## Dsg2 (Desmoglein 2), Rattus norvegicus

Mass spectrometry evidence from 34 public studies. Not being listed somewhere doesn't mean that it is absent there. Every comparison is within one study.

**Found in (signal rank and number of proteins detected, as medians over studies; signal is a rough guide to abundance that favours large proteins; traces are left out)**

• right atrium — rank 720 of 5700 (1 study)
• left atrium — rank 780 of 5600 (1 study)
• heart left ventricle — rank 690 of 3300 (4 studies, 450 to 940)
• right ventricle — rank 950 of 5300 (1 study)
• heart — rank 870 of 4200 (9 studies, middle half 450 to 980)
• submandibular gland — rank 950 of 4700 (1 study)
• atrial cardiomyocytes — rank 1000 of 4400 (1 study)
• urine — rank 750 of 1900 (1 study)
• prostate — rank 1100 of 3900 (1 study)
• primitive heart tube — rank 1500 of 7100 (1 study)
• colon — rank 790 of 1800 (1 study)
• left ventricle — rank 1400 of 5400 (1 study)
• liver — rank 1400 of 3700 (7 studies, 670 to 2200)
• INS-1 cells — rank 1700 of 5000 (1 study)
• heart primordium — rank 2700 of 7200 (1 study)
• neurointermediate lobe of pituitary — rank 3500 of 7400 (2 studies, 3100 to 3900)
• R28 cells — rank 2800 of 4200 (1 study)
• INS-1E cells — rank 5400 of 10000 (1 study)

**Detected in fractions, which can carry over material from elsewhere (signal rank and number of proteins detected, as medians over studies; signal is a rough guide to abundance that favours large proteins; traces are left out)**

• INS-1E cells, nucleus — rank 2100 of 9300 (1 study)

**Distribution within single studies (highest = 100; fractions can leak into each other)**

• right atrium 100, left atrium 88, right ventricle 75, left ventricle 46
• fractions of INS-1E cells: nucleus 100, membranes 32, whole 16, cytoplasm 7

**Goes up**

• rat alveolar macrophage NR8383 cells; iE-DAP (24 h) vs untreated: 1.7x (n=4)
• rat alveolar macrophage NR8383 cells; iE-DAP with CDX vs iE-DAP alone: 1.7x (n=4)

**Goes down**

• rat INS-1E insulinoma cells; thapsigargin 200 nM (16 h) vs untreated: 1.9x (n=2)
• rat INS-1E insulinoma cells; thapsigargin 200 nM (24 h) vs untreated: 2.1x (n=2)
• liver of adult female Wistar rats; pregnancy (day 18 of gestation) vs non-pregnant: 2.4x (n=7)
• neonatal rat ventricular myocytes in culture; Tbx18 transduction vs GFP transduction: 1.3x (n=5)

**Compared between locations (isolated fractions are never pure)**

• Rattus norvegicus INS-1E cells; cytoplasm vs total lysate: 4.1x lower (n=3)
• Rattus norvegicus INS-1E cells; membrane fraction vs total lysate: 1.6x higher (n=3)
• Rattus norvegicus INS-1E cells; nucleus vs total lysate: 5.8x higher (n=3)
• heart tissue of rats; left atrium vs left ventricle: 1.9x higher (n=3)